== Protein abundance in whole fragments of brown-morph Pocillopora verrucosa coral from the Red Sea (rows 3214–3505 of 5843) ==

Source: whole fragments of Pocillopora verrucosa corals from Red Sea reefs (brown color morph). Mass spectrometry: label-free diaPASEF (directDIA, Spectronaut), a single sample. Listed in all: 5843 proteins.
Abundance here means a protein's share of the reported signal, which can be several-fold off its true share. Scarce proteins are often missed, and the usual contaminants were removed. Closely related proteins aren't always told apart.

id	protein_name	amount (ppm)
Pver_g3363.t1	Proto-oncogene tyrosine-protein kinase Src (EC 2.7.10.2) (Proto-oncogene c-Src) (pp60c-src) (p60-Src)	49
Pver_g6842.t1	Rieske domain-containing protein	49
Pver_g9691.t1	Brain tumor protein	49
Pver_g5735.t1	Arf-GAP with Rho-GAP domain, ANK repeat and PH domain-containing protein 2 (Centaurin-delta-1) (Cnt-d1)	49
Pver_g2492.t1	Uncharacterized protein	49
Pver_g9130.t1	von Willebrand factor A domain-containing protein 7 (Protein G7c)	49
Pver_g5096.t1	Ephrin type-B receptor 1 (EC 2.7.10.1)	49
Pver_g2699.t1	Vacuolar protein sorting-associated protein 13C	49
Pver_g3102.t1	Ras-related protein Rab-8A (Oncogene c-mel)	48
Pver_g12570.t1		48
Pver_g4193.t1	CUB and peptidase domain-containing protein 1	48
Pver_g5435.t1	Uncharacterized WD repeat-containing protein alr2800	48
Pver_g16307.t1	Superoxide dismutase	48
Pver_g12877.t1	Uncharacterized protein	48
Pver_g7876.t2	ShKT domain-containing protein	48
Pver_g10394.t1	Death domain-containing protein	48
Pver_g11204.t1	Pre-mRNA-processing-splicing factor 8 (Splicing factor Prp8)	48
Pver_g6059.t1	Putative synaptotagmin-14-like protein (Synaptotagmin XIV protein pseudogene 1) (Synaptotagmin XIV-derived protein) (Synaptotagmin XIV-like protein)	48
Pver_g11348.t1	Amidase (EC 3.5.1.4)	48
Pver_g1060.t1	Trafficking protein particle complex subunit 13	48
Pver_g10746.t1	Lysosomal Pro-X carboxypeptidase (EC 3.4.16.2) (Proline carboxypeptidase) (Prolylcarboxypeptidase) (PRCP)	48
Pver_g22870.t1	Zinc metalloproteinase nas-13 (EC 3.4.24.-) (Nematode astacin 13)	48
Pver_g7445.t1	Beta-galactosidase-1-like protein 3 (EC 3.2.1.-)	48
Pver_g6214.t1		48
Pver_g26252.t1	BET1-like protein	48
Pver_g10512.t1	Cytosolic endo-beta-N-acetylglucosaminidase (ENGase) (EC 3.2.1.96)	48
Pver_g2214.t1		48
Pver_g8216.t2	RNA-binding protein 47 (RNA-binding motif protein 47)	48
Pver_g8392.t1	SAM and SH3 domain-containing protein 1	48
Pver_g16333.t2	Protein mono-ADP-ribosyltransferase PARP15 (EC 2.4.2.-) (ADP-ribosyltransferase diphtheria toxin-like 7) (ARTD7) (B-aggressive lymphoma protein 3) (Poly	48
Pver_g24672.t1	Transcription termination/antitermination protein NusG	48
Pver_g3686.t1	Ectin	48
Pver_g1539.t1	Mothers against decapentaplegic homolog 3 (MAD homolog 3) (Mad3) (Mothers against DPP homolog 3) (SMAD family member 3) (SMAD 3) (Smad3)	48
Pver_g2408.t1		48
Pver_g12425.t1	Thioredoxin, mitochondrial (MTRX) (Mt-Trx) (Thioredoxin-2)	48
Pver_g21037.t1	Tyrosinase (EC 1.14.18.1) (Monophenol monooxygenase)	48
Pver_g20352.t1		48
Pver_g1465.t1	26S proteasome non-ATPase regulatory subunit 9 (26S proteasome regulatory subunit p27) (Transactivating protein Bridge-1)	48
Pver_g2700.t2	Neurogenic locus notch homolog protein 2 (Notch 2) (hN2)	48
Pver_g3302.t1	High mobility group protein 20A (HMG box-containing protein 20A)	48
Pver_g19047.t1	Transcription elongation factor, mitochondrial	48
Pver_g12994.t1	NADH dehydrogenase [ubiquinone] 1 beta subcomplex subunit 7	48
Pver_g25864.t1	Protein mono-ADP-ribosyltransferase PARP15 (EC 2.4.2.-) (ADP-ribosyltransferase diphtheria toxin-like 7) (ARTD7) (B-aggressive lymphoma protein 3) (Poly	48
Pver_g15638.t1	Ran GTPase-activating protein 1 (RanGAP1)	48
Pver_g3716.t1	Aflatoxin B1 aldehyde reductase member 2 (rAFAR2) (EC 1.1.1.n11) (Succinic semialdehyde reductase) (SSA reductase)	48
Pver_g23076.t2	Collagen alpha-2(I) chain (Alpha-2 type I collagen)	48
Pver_g12187.t1	Vacuolar protein sorting-associated protein 26C (Down syndrome critical region protein 3) (Down syndrome critical region protein A)	48
Pver_g1546.t1	Forkhead box protein A2 (FoxA2)	48
Pver_g11867.t2	Tetratricopeptide repeat protein 28 (TPR repeat protein 28)	48
Pver_g25613.t2		48
Pver_g14949.t1	ApeC domain-containing protein	48
Pver_g9237.t1	Four and a half LIM domains protein 2 (FHL-2) (LIM domain protein DRAL) (Skeletal muscle LIM-protein 3) (SLIM-3)	48
Pver_g1095.t1	Fibronectin type III domain-containing protein 3B (Factor for adipocyte differentiation 104) (HCV NS5A-binding protein 37)	47
Pver_g4739.t1	Thioredoxin reductase-like selenoprotein T1b (EC 1.8.1.9)	47
Pver_g2217.t1		47
Pver_g23471.t1	Uncharacterized protein	47
Pver_g5174.t1	Transcription factor E2F4 (E2F-4)	47
Pver_g5058.t1	Segment polarity protein dishevelled homolog DVL-2 (Dishevelled-2) (DSH homolog 2)	47
Pver_g17157.t1	Glutathione peroxidase 7 (GPx-7) (GSHPx-7) (EC 1.11.1.9)	47
Pver_g7830.t1		47
Pver_novel_model_181_5de57afd	Fucosidase_C domain-containing protein	47
Pver_g24253.t1	DELTA-alicitoxin-Pse2b (DELTA-ALTX-Pse2b) (Toxin PsTX-60B) (PTX60B)	47
Pver_g2614.t1	Phosphonoacetaldehyde hydrolase (Phosphonatase) (EC 3.11.1.1) (Phosphonoacetaldehyde phosphonohydrolase)	47
Pver_g1767.t1	HCLS1-binding protein 3 (HS1-binding protein 3) (HSP1BP-3)	47
Pver_g1010.t1	Exocyst complex component 1 (Exocyst complex component Sec3)	47
Pver_g9654.t1	epidermal growth factor receptor kinase substrate 8-like protein 3	47
Pver_g15056.t1	Heparanase (EC 3.2.1.166) (Endo-glucoronidase) (Heparanase-1) (Hpa1)	47
Pver_g4632.t1	Probable ubiquitin carboxyl-terminal hydrolase MINDY-4 (EC 3.4.19.12) (Probable deubiquitinating enzyme MINDY-4)	47
Pver_g7693.t2		47
Pver_g23294.t1	Tyrosinase (EC 1.14.18.1) (Monophenol monooxygenase)	47
Pver_g6397.t1	Metabotropic glutamate receptor 2 (mGluR2)	47
Pver_g8451.t1		47
Pver_g7626.t2		47
Pver_g6569.t1	Ubiquitin conjugation factor E4 A (EC 2.3.2.27) (RING-type E3 ubiquitin transferase E4 A)	47
Pver_g5609.t1	Protease-associated domain-containing protein 1 (Protease-associated domain-containing protein of 21 kDa)	47
Pver_g6568.t1	Myosin regulatory light polypeptide 9 (Myosin regulatory light chain 2, smooth muscle isoform) (Myosin regulatory light chain 9)	47
Pver_g26696.t1	Nuclear autoantigenic sperm protein (NASP)	47
Pver_g9342.t1		47
Pver_g18748.t1	Death domain-containing protein	47
Pver_g15306.t1	Putative helicase MOV-10 (EC 3.6.4.13) (Moloney leukemia virus 10 protein)	47
Pver_g8816.t1		47
Pver_g15675.t1	Cannabinoid receptor type 1B	47
Pver_g14363.t1		47
Pver_g13013.t1	Inactive C-alpha-formylglycine-generating enzyme 2 (Sulfatase-modifying factor 2)	47
Pver_g926.t1	TNF_2 domain-containing protein	47
Pver_g7527.t1		47
Pver_g15007.t1	A disintegrin and metalloproteinase with thrombospondin motifs 18 (ADAM-TS 18) (ADAM-TS18) (ADAMTS-18) (EC 3.4.24.-)	47
Pver_g4128.t1	Structural maintenance of chromosomes protein 3 (SMC protein 3) (SMC-3)	47
Pver_g1135.t1	Collagen alpha-5(VI) chain	47
Pver_g3806.t1	Protein mono-ADP-ribosyltransferase PARP12 (EC 2.4.2.-) (ADP-ribosyltransferase diphtheria toxin-like 12) (ARTD12) (Poly	47
Pver_g14286.t1	Hemicentin-2	47
Pver_g5298.t1		47
Pver_g16054.t2	39S ribosomal protein L41-B, mitochondrial (L41mt-B) (MRP-L41-B)	47
Pver_g8716.t2	Serpin B4 (Leupin) (Peptidase inhibitor 11) (PI-11) (Squamous cell carcinoma antigen 2) (SCCA-2)	47
Pver_g18854.t1	EGF-like repeat and discoidin I-like domain-containing protein 3 (Developmentally-regulated endothelial cell locus 1 protein) (Integrin-binding protein DEL1)	47
Pver_g12911.t1	Synembryn (Protein Ric-8)	47
Pver_g7103.t1	Leukocyte receptor cluster member 1	47
Pver_g226.t1	Cytochrome c oxidase subunit 5B, mitochondrial	47
Pver_g16500.t1	Rabankyrin-5 (Rank-5) (Ankyrin repeat and FYVE domain-containing protein 1) (Ankyrin repeats hooked to a zinc finger motif)	47
Pver_g15182.t1	Putative deoxyribonuclease TATDN3 (EC 3.1.21.-)	47
Pver_g3601.t1	Zinc metalloproteinase nas-14 (EC 3.4.24.-) (Nematode astacin 14)	47
Pver_g12298.t1	Kinesin light chain 4 (KLC 4) (Kinesin-like protein 8)	47
Pver_g13931.t1	Voltage-dependent L-type calcium channel subunit beta-2 (CAB2) (Calcium channel voltage-dependent subunit beta 2)	47
Pver_g11621.t1	6-phosphofructo-2-kinase/fructose-2,6-bisphosphatase (6PF-2-K/Fru-2,6-P2ase) (PFK/FBPase) (6PF-2-K/Fru-2,6-P2ase liver/muscle isozymes)	47
Pver_g8308.t1	Perivitellin-2 67 kDa subunit	47
Pver_g1673.t1	Calcium homeostasis modulator protein 2 (Protein FAM26B)	47
Pver_g8578.t1	Carbonic anhydrase 12 (EC 4.2.1.1) (Carbonate dehydratase XII) (Carbonic anhydrase XII) (CA-XII)	46
Pver_g2166.t1	Mitochondrial proton/calcium exchanger protein (Leucine zipper-EF-hand-containing transmembrane protein 1)	46
Pver_g2804.t1	Rho GTPase-activating protein 44 (Rho-type GTPase-activating protein RICH2) (RhoGAP interacting with CIP4 homologs protein 2) (RICH-2)	46
Pver_g12281.t1	Nuclear protein MDM1	46
Pver_g4939.t2	Crooked neck-like protein 1 (Crooked neck homolog) (hCrn)	46
Pver_g13733.t1	Imidazole glycerol phosphate synthase hisHF, chloroplastic (IGP synthase) (IGPS) (ImGP synthase) (EC 4.3.2.10) (Protein HISTIDINE BIOSYNTHESIS 4)	46
Pver_g10759.t1	Uncharacterized protein	46
Pver_g12892.t1	Collagen alpha-1(XII) chain	46
Pver_g11099.t1		46
Pver_g3690.t1_g3691.t1	Thioredoxin domain-containing protein 3 homolog (Dynein intermediate chain 3)	46
Pver_g5426.t1	Uncharacterized protein	46
Pver_g26231.t1	Lysine-specific histone demethylase 1A (EC 1.-.-.-) (BRAF35-HDAC complex protein BHC110) (Flavin-containing amine oxidase domain-containing protein 2)	46
Pver_g14246.t1	Malectin	46
Pver_g5858.t1	Eukaryotic translation initiation factor 3 subunit H (eIF3h)	46
Pver_g10757.t1	Uncharacterized protein	46
Pver_g6811.t1	Uncharacterized protein	46
Pver_g23448.t1	Torsin-1A-interacting protein 2	46
Pver_g17378.t1	Hypoxanthine-guanine phosphoribosyltransferase (HGPRT) (HGPRTase) (EC 2.4.2.8)	46
Pver_g17810.t1	39S ribosomal protein L47, mitochondrial (L47mt) (MRP-L47)	46
Pver_g9877.t1	Probable ATP-dependent RNA helicase DDX23 (EC 3.6.4.13) (100 kDa U5 snRNP-specific protein) (DEAD box protein 23) (PRP28 homolog) (U5-100kD)	46
Pver_g15606.t1	Mucin-5AC (MUC-5AC) (Gastric mucin) (Major airway glycoprotein) (Mucin-5 subtype AC, tracheobronchial) (Tracheobronchial mucin) (TBM)	46
Pver_g112.t1	Phosphomannomutase (OsPMM) (EC 5.4.2.8)	46
Pver_g1464.t1	Serine/threonine-protein phosphatase 5 (EC 3.1.3.16) (LePP5)	46
Pver_g22874.t1	Golgi-associated plant pathogenesis-related protein 1 (GAPR-1) (Golgi-associated PR-1 protein) (Glioma pathogenesis-related protein 2) (GliPR 2)	46
Pver_g242.t1	GRB2-associated and regulator of MAPK protein 1 (GRB2-associated and regulator of MAPK1)	46
Pver_g3571.t1	Exocyst complex component 5 (Exocyst complex component Sec10) (hSec10)	46
Pver_g25966.t1	Deleted in malignant brain tumors 1 protein	46
Pver_g26209.t2	Uncharacterized protein	46
Pver_g7536.t1	Dynein light chain 1, axonemal	46
Pver_g5235.t1	GTPase-activating protein and VPS9 domain-containing protein 1 (GAPex-5) (Rab5-activating protein 6)	46
Pver_g11623.t1	FK506-binding protein 4 (EC 5.2.1.8) (Histone proline isomerase) (Peptidyl-prolyl cis-trans isomerase) (PPIase) (Rotamase)	46
Pver_g5909.t1		46
Pver_g12519.t1	Outer dense fiber protein 3 (Outer dense fiber of sperm tails protein 3)	46
Pver_g11561.t3	Fibropellin-3 (Epidermal growth factor-related protein 3) (Fibropellin III) (Fibropellin-c) (SpEGF III)	46
Pver_g123.t2	Neuronal-specific septin-3	46
Pver_g10481.t1	Calsyntenin-1 (Alcadein-alpha) (Alc-alpha)	46
Pver_g19622.t1	Uncharacterized protein	46
Pver_g12169.t1		46
Pver_g3135.t1	BUB3-interacting and GLEBS motif-containing protein ZNF207 (BuGZ) (hBuGZ) (Zinc finger protein 207)	46
Pver_g9991.t1		46
Pver_g2884.t1		46
Pver_g10561.t1	Maltase-glucoamylase, intestinal	46
Pver_g772.t1	Methylmalonyl-CoA mutase, mitochondrial (MCM) (EC 5.4.99.2) (Methylmalonyl-CoA isomerase)	46
Pver_g9291.t1	Beta-hexosaminidase (EC 3.2.1.52) (Beta-N-acetylhexosaminidase) (Chitobiase) (N-acetyl-beta-glucosaminidase)	46
Pver_g5717.t1	Methylmalonic aciduria type A protein, mitochondrial (EC 3.6.-.-)	46
Pver_g10658.t1	Bleomycin hydrolase (BH) (BLM hydrolase) (BMH) (EC 3.4.22.40) (Aminopeptidase H)	46
Pver_g14052.t1		46
Pver_g2586.t1	Supervillin	46
Pver_g13941.t1		46
Pver_g7732.t1	OTU domain-containing protein DDB_G0284757 (EC 3.1.2.-)	46
Pver_g10093.t1	Tenascin (TN) (Hexabrachion) (Tenascin-C) (TN-C)	46
Pver_g1314.t1	COP9 signalosome complex subunit 3 (SGN3) (Signalosome subunit 3)	46
Pver_g14404.t2	Collagen alpha-3(VI) chain	46
Pver_g2976.t2	Serine/threonine-protein kinase-transforming protein mil (EC 2.7.11.1)	46
Pver_g12674.t1	Pre-mRNA-processing factor 39 (PRP39 homolog)	46
Pver_g13507.t1	UDP-glucuronosyltransferase 2B1 (UDPGT 2B1) (EC 2.4.1.17) (UDPGTr-2)	46
Pver_g4143.t1	Serine/threonine-protein kinase WNK3 (EC 2.7.11.1) (Protein kinase lysine-deficient 3) (Protein kinase with no lysine 3)	45
Pver_g6769.t1	Cytochrome P450 3A2 (EC 1.14.14.1) (CYPIIIA2) (Cytochrome P450-PCN2) (Cytochrome P450/6-beta-A) (Testosterone 6-beta-hydroxylase)	45
Pver_g23800.t1	Basic phospholipase A2 homolog 1 (svPLA2 homolog) (Notechis II-1)	45
Pver_g2575.t1	28S ribosomal protein S25, mitochondrial (MRP-S25) (S25mt) (Mitochondrial small ribosomal subunit protein mS25)	45
Pver_g10986.t1	Cation-dependent mannose-6-phosphate receptor (CD Man-6-P receptor) (CD-MPR) (46 kDa mannose 6-phosphate receptor) (MPR 46)	45
Pver_g3082.t1		45
Pver_g13712.t1	Receptor-type tyrosine-protein phosphatase delta (Protein-tyrosine phosphatase delta) (R-PTP-delta) (EC 3.1.3.48)	45
Pver_g11285.t1		45
Pver_g15927.t1	Islet cell autoantigen 1 (69 kDa islet cell autoantigen) (ICA69) (Islet cell autoantigen p69) (ICAp69) (p69)	45
Pver_g1470.t2	Putative uncharacterized oxidoreductase C513.07 (EC 1.1.1.-)	45
Pver_g11615.t1	Postacrosomal sheath WW domain-binding protein (WW domain-binding protein 2-like)	45
Pver_g948.t1	Uncharacterized protein	45
Pver_g6072.t1	pre-mRNA 3' end processing protein WDR33 (WD repeat-containing protein 33) (WD repeat-containing protein of 146 kDa)	45
Pver_g12115.t1		45
Pver_g19448.t2	DnaJ homolog subfamily C member 13 (Required for receptor-mediated endocytosis 8) (RME-8)	45
Pver_g9356.t1	Alpha-catulin (Alpha-catenin-related protein) (ACRP) (Catenin alpha-like protein 1)	45
Pver_g751.t1	L-xylulose reductase (XR) (EC 1.1.1.10) (Dicarbonyl/L-xylulose reductase) (Sperm antigen P26h)	45
Pver_g6758.t2	Synaptotagmin-like protein 4 (Exophilin-2) (Granuphilin)	45
Pver_g23026.t1	Uncharacterized protein C03F11.3	45
Pver_g17947.t2	Neuronal pentraxin-1	45
Pver_g2682.t2	E3 ubiquitin-protein ligase HERC2 (EC 2.3.2.26) (HECT domain and RCC1-like domain-containing protein 2) (HECT-type E3 ubiquitin transferase HERC2)	45
Pver_g1994.t2	ATP-dependent RNA helicase DDX4 (EC 3.6.4.13) (DEAD box protein 4) (Mvh) (Vasa homolog)	45
Pver_g10838.t1	Sperm-associated antigen 7 homolog	45
Pver_g2859.t1	Toll-interacting protein	45
Pver_g221.t1	Hemicentin-1 (Fibulin-6) (FIBL-6)	45
Pver_g13302.t2	Neutral alpha-glucosidase AB (EC 3.2.1.207) (Alpha-glucosidase 2) (Glucosidase II subunit alpha)	45
Pver_g129.t1		45
Pver_g5666.t1	Chimeric ERCC6-PGBD3 protein (Chimeric CSB-PGBD3 protein)	45
Pver_g11642.t2	Kelch-like protein 3	45
Pver_g6451.t2	Interferon-induced GTP-binding protein Mx2 (Myxovirus resistance protein 2)	45
Pver_g9081.t1	Peroxidasin homolog (EC 1.11.1.7) (Melanoma-associated antigen MG50) (Vascular peroxidase 1) (p53-responsive gene 2 protein)	45
Pver_g23053.t1	Surfeit locus protein 4 homolog	45
Pver_g8184.t1	Uncharacterized protein	45
Pver_g4744.t2		45
Pver_g5710.t1	Rho GTPase-activating protein 26 (Rho-type GTPase-activating protein 26)	45
Pver_g6867.t2	Transforming growth factor-beta-induced protein ig-h3 (Beta ig-h3)	45
Pver_g4836.t1	Uncharacterized protein	45
Pver_g502.t1		45
Pver_g12062.t1	Leucine-rich repeat-containing protein 57	45
Pver_g26037.t1	Inositol 2-dehydrogenase (EC 1.1.1.18) (Myo-inositol 2-dehydrogenase) (MI-dehydrogenase)	45
Pver_g16590.t1	Tektin-1	45
Pver_g7428.t1	Bardet-Biedl syndrome 2 protein homolog	45
Pver_g10203.t1	Thymus-specific serine protease (EC 3.4.-.-) (Serine protease 16)	45
Pver_g2610.t1	Splicing factor YJU2 (Coiled-coil domain-containing protein 94)	45
Pver_g10754.t1	Uncharacterized protein	45
Pver_g5108.t1	Endothelin-converting enzyme 1 (ECE-1) (EC 3.4.24.71)	45
Pver_g11005.t1	Probable prolyl 4-hydroxylase 4 (AtP4H4) (EC 1.14.11.2)	45
Pver_g9966.t2	Pre-mRNA-splicing factor 38B	45
Pver_g11127.t2	Thymidylate synthase (TS) (TSase) (EC 2.1.1.45)	45
Pver_g14545.t1		45
Pver_g16860.t2	Hemicentin-2	45
Pver_g13537.t2	ZP domain-containing protein	45
Pver_g5854.t2	Uncharacterized protein	45
Pver_g3117.t1	Max-binding protein MNT (Myc antagonist MNT)	45
Pver_g867.t1		44
Pver_g648.t1	UPF0462 protein C4orf33 homolog	44
Pver_g4627.t1	Proteasomal ubiquitin receptor ADRM1	44
Pver_g4561.t1	Protein usf	44
Pver_g20605.t1	Uncharacterized protein	44
Pver_g5087.t2	DNA topoisomerase 3-beta-1 (EC 5.6.2.1) (DNA topoisomerase III beta-1)	44
Pver_g3174.t2	Mucin-like protein	44
Pver_g3541.t1	Interleukin enhancer-binding factor 2	44
Pver_g10998.t1	GMP synthase [glutamine-hydrolyzing] (EC 6.3.5.2) (GMP synthetase) (Glutamine amidotransferase)	44
Pver_g2075.t1	Subtilisin inhibitor 1 (ASI-I) (Subtilisin inhibitor I)	44
Pver_g1876.t1		44
Pver_g12918.t1	U4/U6 small nuclear ribonucleoprotein Prp3 (Pre-mRNA-splicing factor 3)	44
Pver_g12712.t1	Mitogen-activated protein kinase kinase kinase mom-4 (EC 2.7.11.25)	44
Pver_g8007.t1	WD repeat-containing protein 61	44
Pver_g2825.t2	BTB/POZ domain-containing protein KCTD3	44
Pver_novel_model_422_5de57afd	Sterol 24-C-methyltransferase (EC 2.1.1.41) (Delta(24)-sterol C-methyltransferase)	44
Pver_g19789.t1	Fibroblast growth factor receptor (SpFGFR) (EC 2.7.10.1)	44
Pver_g1998.t1		44
Pver_g10408.t1		44
Pver_g9552.t1	Protein MTSS 2 (MTSS1-like protein)	44
Pver_g17613.t1	EF-hand calcium-binding domain-containing protein 10	44
Pver_g16161.t1	Serine/threonine-protein phosphatase 2A 65 kDa regulatory subunit A alpha isoform (PP2A subunit A isoform PR65-alpha) (PP2A subunit A isoform R1-alpha)	44
Pver_g2491.t1	Testican-2 (SPARC/osteonectin, CWCV, and Kazal-like domains proteoglycan 2)	44
Pver_g17379.t1	39S ribosomal protein L43, mitochondrial (L43mt) (MRP-L43) (Mitochondrial large ribosomal subunit protein mL43) (Mitochondrial ribosomal protein bMRP36a)	44
Pver_g26025.t1	Uncharacterized protein	44
Pver_g4977.t2	Importin-9 (Imp9) (Importin-9a) (Imp9a) (Importin-9b) (Imp9b) (Ran-binding protein 9) (RanBP9)	44
Pver_g14383.t2	Tubulin beta-2 chain (Beta-tubulin class-II)	44
Pver_g38.t1		44
Pver_g5890.t1	Eukaryotic translation initiation factor 3 subunit C (eIF3c) (Eukaryotic translation initiation factor 3 subunit 8)	44
Pver_g546.t1	Uncharacterized protein	44
Pver_g26075.t1		44
Pver_g10420.t1	Extracellular matrix protein FRAS1	44
Pver_g26292.t1	Exosome complex component RRP41 (Exosome component 4) (Ribosomal RNA-processing protein 41) (p12A)	44
Pver_g16941.t1	Methanethiol oxidase (MTO) (EC 1.8.3.4) (Selenium-binding protein 1)	44
Pver_g12108.t1	2-hydroxy-3-oxopropionate reductase (EC 1.1.1.60) (Tartronate semialdehyde reductase) (TSAR)	44
Pver_g5041.t1	GA-binding protein subunit beta-2 (GABP subunit beta-2) (GABPB-2) (GA-binding protein beta-2-1) (GABP subunit beta-2-1) (GABPB2-1)	44
Pver_g3505.t1	Fibrillin-2	44
Pver_g26604.t1		44
Pver_g9635.t1	Protein CASC3 (Cancer susceptibility candidate gene 3 protein homolog) (Protein barentsz) (Btz)	44
Pver_g4062.t1	Uncharacterized protein C9orf142-like	44
Pver_g25597.t1	CUB domain-containing protein 2	44
Pver_g542.t1	Hexokinase-2 (EC 2.7.1.1) (Hexokinase type II) (HK II)	44
Pver_g965.t1.1.5de5c963	Septin-1 (DIFF6 protein homolog) (Protein innocent bystander)	44
Pver_g1417.t2	A disintegrin and metalloproteinase with thrombospondin motifs 6 (ADAM-TS 6) (ADAM-TS6) (ADAMTS-6) (EC 3.4.24.-)	44
Pver_g25885.t1	Major vault protein (MVP)	44
Pver_g23099.t2	ATP-binding cassette sub-family E member 1 (2'-5'-oligoadenylate-binding protein) (HuHP68) (RNase L inhibitor) (Ribonuclease 4 inhibitor) (RNS4I)	44
Pver_g22757.t1	Acidic mammalian chitinase (AMCase) (EC 3.2.1.14) (Chitin-binding protein b04) (CBPb04)	43
Pver_g14887.t1	Macrophage-expressed gene 1 protein (Macrophage gene 1 protein) (Mpg-1) (Perforin-2) (P-2)	43
Pver_g23425.t1		43
Pver_g26335.t1	Coatomer subunit beta (Beta-coat protein) (Beta-COP)	43
Pver_g6287.t1	Mucin-like protein	43
Pver_g22910.t1.1.5de5cb4d	G-patch domain and KOW motifs-containing protein	43
Pver_g793.t2	Elongator complex protein 3 (tRNA uridine(34) acetyltransferase) (EC 2.3.1.-)	43
Pver_g7106.t1	Craniofacial development protein 1 (Bucentaur)	43
Pver_g18502.t2	DNA topoisomerase 1 (EC 5.6.2.1) (DNA topoisomerase I)	43
Pver_g8103.t1	E3 ubiquitin-protein ligase TRIM71 (EC 2.3.2.27) (Protein lin-41 homolog) (RING-type E3 ubiquitin transferase TRIM71) (Tripartite motif-containing protein 71)	43
Pver_g9023.t1	ER membrane protein complex subunit 3 (Transmembrane protein 111)	43
Pver_g7977.t1	Casein kinase I isoform alpha (CKI-alpha) (EC 2.7.11.1) (CK1)	43
Pver_g15906.t1	Homeobox protein Nkx-2.2 (Homeobox protein NK-2 homolog B)	43
Pver_g6545.t2	Dephospho-CoA kinase domain-containing protein	43
Pver_g9686.t1	Uncharacterized protein	43
Pver_g12450.t1	EKC/KEOPS complex subunit Lage3 (ITBA2 protein homolog) (L antigen family member 3)	43
Pver_g26242.t1		43
Pver_g14839.t1	Intraflagellar transport protein 80 homolog (WD repeat-containing protein 56)	43
Pver_g17616.t1	Uncharacterized protein	43
Pver_g12011.t1	Nucleolar protein 4 (Nucleolar-localized protein)	43
Pver_g11395.t1	Adhesion G-protein coupled receptor D1 (G-protein coupled receptor 133) (G-protein coupled receptor PGR25)	43
Pver_g22958.t1		43
Pver_g9334.t2	Fibrillin-2	43
Pver_g10565.t1	Meiosis-specific nuclear structural protein 1	43
Pver_g4818.t1	Integrator complex subunit 12 (Int12)	43
Pver_g300.t1	TIR domain-containing protein	43
Pver_g9232.t2	Roundabout homolog 2	43
Pver_g17973.t1	Uncharacterized protein	43
Pver_g3981.t1	Tricarboxylate transport protein, mitochondrial (Citrate transport protein) (CTP) (Solute carrier family 25 member 1) (Tricarboxylate carrier protein)	43
Pver_g17461.t1	1,4-alpha-glucan-branching enzyme (EC 2.4.1.18) (Brancher enzyme) (Glycogen-branching enzyme)	43